## CYB5R3 NADH-cytochrome b5 reductase, Oryctolagus cuniculus

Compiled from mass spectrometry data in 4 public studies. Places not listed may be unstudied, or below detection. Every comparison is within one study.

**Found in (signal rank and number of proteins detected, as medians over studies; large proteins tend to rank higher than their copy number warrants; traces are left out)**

heart left ventricle: rank 400 of 4300 (1 study)
liver (Oryctolagus cuniculus with Rabbit haemorrhagic disease virus): rank 380 of 1200 (1 study)
liver: rank 340 of 800 (3 studies, 210 to 460)